Title: Arabidopsis thaliana Probable NAD(P)H dehydrogenase (quinone) FQR1-like 2 (At4g36750)

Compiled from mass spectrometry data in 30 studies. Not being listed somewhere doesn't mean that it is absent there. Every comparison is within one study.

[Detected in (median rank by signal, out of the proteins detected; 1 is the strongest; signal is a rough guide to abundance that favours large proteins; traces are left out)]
- mature pollen [#1300 of 3700 (1 study)]
- cell suspension culture [#1700 of 4800 (1 study)]
- whole plant [#1800 of 4600 (5 studies, 1400 to 3600)]
- leaf epidermis (Arabidopsis thaliana with Fusarium graminearum) [#1800 of 3600 (1 study)]
- root [#2100 of 4700 (6 studies, 440 to 4100)]
- leaf [#1800 of 3400 (4 studies, 1200 to 2700)]
- leaf epidermis [#1900 of 3700 (1 study)]
- seed [#3000 of 7800 (1 study)]
- seedling [#2500 of 5200 (6 studies, 1100 to 3800)]
- cultured cells [#2100 of 3500 (3 studies, 1600 to 4100)]
- shoot [#2700 of 4100 (4 studies, 2000 to 3700)]

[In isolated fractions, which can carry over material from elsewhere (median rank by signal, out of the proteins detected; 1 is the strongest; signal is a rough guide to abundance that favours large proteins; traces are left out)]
- root, plasma membrane [#370 of 4800 (1 study)]
- cultured cells, clathrin-coated vesicles [#400 of 3400 (1 study)]
- cell suspension culture, soluble fraction [#1200 of 6000 (1 study)]

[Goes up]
- carbon starvation vs control with carbon, in Arabidopsis thaliana Col-0 plants: 1.8x (n=4)
- nitrogen starvation vs control with nitrogen, in Arabidopsis thaliana Col-0 plants: 3.3x (n=4)
- nitrogen starvation vs control with nitrogen, in atg5 knockout, in Arabidopsis thaliana plants: 3.4x (n=4)
- nitrogen starvation vs control with nitrogen, in atg7 knockout, in Arabidopsis thaliana plants: 2.8x (n=4)
- nitrogen starvation vs control with nitrogen, in atg8 nine-gene mutant, in Arabidopsis thaliana plants: 2.5x (n=4)